# Pseudomonas putida PP_0768 (Response regulator/TPR domain protein)

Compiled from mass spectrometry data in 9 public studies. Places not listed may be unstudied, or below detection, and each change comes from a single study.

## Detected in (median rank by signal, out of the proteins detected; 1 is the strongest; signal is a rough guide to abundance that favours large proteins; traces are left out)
- cultured cells	#970 of 2000 (8 studies, middle half 880 to 1100)

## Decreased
- engineered Pseudomonas putida KT2440 strain 2162 cells; fleQ deletion vs parent strain: quantified only in parent 2162 (n=4)
- Pseudomonas putida KT2440 strain HGL0496 cultured in M9 glucose medium; isoprenol vs no isoprenol: 3.4x (n=3)
- Pseudomonas putida KT2440 strain HGL0500 cultured in M9 glucose medium; isoprenol vs no isoprenol: 1.6x (n=3)
- cells of engineered Pseudomonas putida KT2440 strains; evolved strain LSM1 vs parental strain JE3692, both in high sugar mixture medium: quantified only in Parental sugar mix (n=4)
- Pseudomonas putida KT2440 wild-type cells carrying plasmid pTE518; 2 g/L isoprenol vs glucose: 2x (n=2)
- Pseudomonas putida KT2440 engineered strain 2595; 48 h vs 8 h in tubes: 1.9x (n=3)
- Pseudomonas putida KT2440 CRISPRi strains engineered for isoprenol production; CRISPRi PP_0751+PP_4191 vs control strain: 1.5x (n=3)
- Pseudomonas putida KT2440 CRISPRi strains engineered for isoprenol production; CRISPRi PP_0812+PP_0815+PP_4189 vs control strain: 1.6x (n=3)